Title: Small molecules identified in feces of rats on a control diet and a normal light-dark cycle

Fecal samples from laboratory rats fed a control diet and housed on a normal light-dark cycle were analysed by reversed-phase liquid chromatography with tandem mass spectrometry in positive ion mode. Compounds were named by matching their fragment spectra to reference libraries. Feces carry undigested diet, host secretions such as bile acids, and compounds made or modified by gut bacteria.

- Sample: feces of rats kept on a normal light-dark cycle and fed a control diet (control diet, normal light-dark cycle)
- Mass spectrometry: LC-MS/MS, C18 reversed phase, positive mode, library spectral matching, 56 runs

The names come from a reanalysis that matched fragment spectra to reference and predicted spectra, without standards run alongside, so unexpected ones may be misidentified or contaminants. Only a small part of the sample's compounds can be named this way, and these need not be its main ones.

Lithocholic acid: found in 42 of 56 runs; N1-Acetylspermidine: found in 40 of 56 runs; Enterolactone: found in 39 of 56 runs; Riboflavin: found in 38 of 56 runs; Pantothenic acid: found in 28 of 56 runs; Lumichrome: found in 27 of 56 runs; 12-Ketolithocholic acid: found in 23 of 56 runs; Valylproline: found in 21 of 56 runs; Tyrosine: found in 12 of 56 runs.
Glycerophosphocholine: found in 10 of 56 runs; gamma-Glutamylmethionine: found in 9 of 56 runs; Trihydroxycholestanoic acid: found in 8 of 56 runs; Arginine: found in 7 of 56 runs; N,N'-Diacetylcadaverine: found in 7 of 56 runs; Spermidine: found in 7 of 56 runs; Thr-Phe: found in 5 of 56 runs; Val-Trp: found in 5 of 56 runs; Glutamic acid: found in 4 of 56 runs.

Lithocholic acid and 12-ketolithocholic acid are secondary bile acids, which gut bacteria make from the primary bile acids the liver secretes. Enterolactone is a bacterial product of plant lignans in the diet, and lumichrome is a breakdown product of riboflavin. Acetylated polyamines such as N1-acetylspermidine and N,N'-diacetylcadaverine, together with short peptides, point to host and microbial protein and amine metabolism. The 56 runs come from 19 rats, so some animals were sampled more than once.